TMEM98 proximity labelling (BioID) in human ARPE-19 retinal pigment epithelial cells

TMEM98 is a type II transmembrane protein that is abundant in the retinal pigment epithelium, and mutations in its gene cause nanophthalmos, an abnormally small eye. The promiscuous biotin ligase BirA* was fused to the C-terminus of TMEM98 and stably expressed in the human RPE-derived line ARPE-19. After the cells were fed biotin, the biotinylated proteins near the bait were captured on streptavidin beads. These captures were compared with those from cells expressing BirA* alone.

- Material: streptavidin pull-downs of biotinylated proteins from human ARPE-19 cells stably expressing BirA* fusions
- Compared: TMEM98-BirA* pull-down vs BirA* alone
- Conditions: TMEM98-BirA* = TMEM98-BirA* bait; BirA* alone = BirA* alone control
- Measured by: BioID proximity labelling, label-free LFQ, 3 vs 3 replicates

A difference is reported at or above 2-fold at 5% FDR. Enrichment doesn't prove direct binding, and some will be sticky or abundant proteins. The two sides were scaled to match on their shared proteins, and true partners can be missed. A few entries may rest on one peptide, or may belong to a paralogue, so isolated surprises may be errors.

Of 923 proteins compared, 47 were enriched.

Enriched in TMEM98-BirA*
- HTRA1  14x, 3/3 agree
- TMEM237  6.7x, 3/3 agree
- PDIA3  6.5x, 3/3 agree
- VANGL1  6x, 3/3 agree
- TGFBI  5.3x, 3/3 agree
- IGF2R  4.2x, 3/3 agree
- RAB11FIP5  4x, 3/3 agree
- SEMA3B  3.8x, 3/3 agree
- PLCB4  3.7x, 3/3 agree
- EPB41L3  3.3x, 3/3 agree
- CSTB  3.1x, 3/3 agree
- TRIOBP  3x, 3/3 agree
- EPB41L1  3x, 3/3 agree
- RAB11FIP1  2.9x, 3/3 agree
- UBTF  2.9x, 3/3 agree
- H2AC6/H2AC25/H2AC4  2.8x, 3/3 agree
- UACA  2.7x, 3/3 agree
- MVP  2.7x, 3/3 agree
- TGFB2  2.7x, 3/3 agree
- CCDC80  2.6x, 3/3 agree
- LGALS1  2.6x, 3/3 agree
- PGK1  2.6x, 3/3 agree
- PHF10  2.6x, 3/3 agree
- MATN2  2.6x, 3/3 agree
- SERPINE1  2.5x, 3/3 agree
- PBRM1  2.4x, 3/3 agree
- SMARCE1  2.4x, 3/3 agree
- SMARCB1  2.4x, 3/3 agree
- ZDHHC5  2.4x, 3/3 agree
- PRSS23  2.4x, 3/3 agree
- SLC3A2  2.3x, 3/3 agree
- SMARCD2  2.3x, 3/3 agree
- ARID2  2.3x, 3/3 agree
- SMARCC2  2.3x, 3/3 agree
- YWHAH  2.2x, 3/3 agree
- MYO1B  2.2x, 3/3 agree
- CLINT1  2.2x, 3/3 agree
- BRD7  2.1x, 3/3 agree
- SLC7A5  2x, 3/3 agree
- MRPS22  2x, 3/3 agree
- AGFG1  2x, 3/3 agree
- NF2  2x, 3/3 agree
- SNX6  2x, 3/3 agree

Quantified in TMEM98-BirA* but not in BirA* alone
- MYRF  3/3 replicates
- TMEM98  3/3 replicates
- NSD3  3/3 replicates
- BAZ2A  3/3 replicates

MYRF, an endoplasmic reticulum-tethered transcription factor whose mutations also cause nanophthalmos, was detected only with the TMEM98 bait, alongside the bait itself. Many of the other enriched proteins are ER-resident or secreted, including PDIA3, HTRA1, TGFBI, SEMA3B, TGFB2, MATN2 and SERPINE1, which fits a membrane bait that passes through the secretory pathway. Proximity labelling marks neighbours within about 10 nm rather than direct binders, so nuclear proteins such as NSD3 and BAZ2A that were seen only with the bait need independent confirmation.